P01630 (Ig kappa chain V-II region 7S34.1) in Mus musculus

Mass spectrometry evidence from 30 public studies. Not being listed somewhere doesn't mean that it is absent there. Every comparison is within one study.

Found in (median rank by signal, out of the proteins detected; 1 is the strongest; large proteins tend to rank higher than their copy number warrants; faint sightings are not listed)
ascites	#170 of 1500 (2 studies, 170 to 180)
blood plasma	#170 of 440 (10 studies, middle half 160 to 200)
blood serum	#250 of 600 (4 studies, 130 to 590)
blood plasma (Mus musculus with Candida albicans)	#270 of 450 (1 study)
bronchoalveolar lavage fluid	#900 of 1900 (2 studies, 520 to 1300)
cerebrospinal fluid	#1100 of 2200 (1 study)
subcutaneous adipose tissue	#2600 of 6200 (2 studies, 1900 to 3300)
visceral adipose tissue	#2700 of 6400 (2 studies, 2300 to 3200)
fetal liver HSPCs	#2400 of 3800 (1 study)
kidney	#3500 of 6700 (2 studies, 1900 to 5100)
brown adipose tissue	#4300 of 7900 (1 study)
colon	#5100 of 8800 (1 study)
B cells	#4200 of 6000 (1 study)

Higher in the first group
Stab2 knockout vs wild type [blood plasma of mice]: 2x (n=5)
12 days after Trypanosoma brucei brucei infection vs before infection, in control Black mice [blood plasma of C57BL/6 (Black) mice]: 7.3x (n=3)
12 days after Trypanosoma brucei brucei infection vs before infection, in haptoglobin-knockout mice [blood plasma of haptoglobin-knockout mice]: 11x (n=3)
malaria-associated ARDS at 9 days post-infection vs uninfected control [TCA/acetone-precipitated serum of adult male DBA/2 mice]: 2.1x (n=4)
high-fat diet-induced obesity vs chow-fed control [inguinal white adipose tissue of adult male C57BL/6J mice]: 2.9x (n=5)
imiquimod with vehicle gel vs vehicle gel only [back skin of adult mice]: 2.8x (n=6)
proximal tubule megalin deletion vs Cre-negative control, before cardiac arrest and CPR [24 h urine collections from adult LRP2(fl/fl);apoE-Cre mice]: 6.7x (n=2)

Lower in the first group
activated vs naive [primary B cells from mouse lymph nodes]: 2.1x (n=3)
anti-IgM (40 h) vs naive [B cells purified from lymph nodes of adult C57BL/6 mice]: 2.2x (n=3)
anti-IgM + anti-CD40 (40 h) vs naive [B cells purified from lymph nodes of adult C57BL/6 mice]: 2.2x (n=3)
anti-IgM + anti-CD40 + IL-4 (40 h) vs naive [B cells purified from lymph nodes of adult C57BL/6 mice]: 2.5x (n=3)
anti-IgM + IL-4 (40 h) vs naive [B cells purified from lymph nodes of adult C57BL/6 mice]: 2x (n=3)
sepsis-associated acute kidney injury vs sepsis without kidney injury, both 24 h after LPS [kidney of adult male C57BL/6 mice]: quantified only in sepsis (n=6)